## braF – Branched-chain amino acid ABC transporter, ATP-binding protein, Pseudomonas putida

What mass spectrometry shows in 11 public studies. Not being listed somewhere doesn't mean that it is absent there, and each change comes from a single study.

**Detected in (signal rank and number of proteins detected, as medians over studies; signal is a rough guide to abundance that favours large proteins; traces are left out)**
cultured cells [rank 880 of 2000 (9 studies, middle half 730 to 910)]

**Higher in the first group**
engineered Pseudomonas putida KT2440 strain 2162 cells; gacA deletion vs parent strain: 1.8× (n=4)
Pseudomonas putida KT2440 wild-type strain cultures; acetate vs glucose as carbon source: 2.1× (n=3)
Pseudomonas putida KT2440 CRISPRi strains engineered for isoprenol production; CRISPRi PP_0751+PP_0814+PP_4189 vs control strain: 3.9× (n=3)
Pseudomonas putida KT2440 CRISPRi strains engineered for isoprenol production; CRISPRi PP_0751+PP_0815+PP_4189 vs control strain: 2.1× (n=3)
Pseudomonas putida KT2440 CRISPRi strains engineered for isoprenol production; CRISPRi PP_0812+PP_0813+PP_0814 vs control strain: 4× (n=3)
Pseudomonas putida KT2440 CRISPRi strains engineered for isoprenol production; CRISPRi PP_0812+PP_0813+PP_1317 vs control strain: 4× (n=3); this study has 6 more such comparisons
genome-reduced Pseudomonas putida KT2440 SEM1.4 cells grown on acetate minimal medium; gacA E197K and fabB L77P double mutant vs parental strain, both grown in 100 mM acetate: 3.7× (n=4)

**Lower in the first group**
engineered Pseudomonas putida KT2440 strain grown in M9 minimal medium; L-malate added to D-alanine vs D-alanine alone: 2.6× (n=3)
Pseudomonas putida KT2440 strain HGL0500 cultured in M9 glucose medium; isoprenol vs no isoprenol: 1.6× (n=3)
Pseudomonas putida KT2440 strain HGL0638 cultured in M9 glucose medium; isoprenol vs no isoprenol: 1.9× (n=3)
Pseudomonas putida KT2440 strain HGL0640 cultured in M9 glucose medium; isoprenol vs no isoprenol: 2.3× (n=3)
Pseudomonas putida KT2440 isoprenol-producing CRISPRi strains; CRISPRi of PP_0813, PP_1769, PP_4189 vs control strain: 5× (n=3)
rhamnolipid-producing Pseudomonas putida JAG1 (KT2440 derivative) cells grown in M9 mineral medium; acetate vs glucose as sole carbon source: 1.7× (n=5)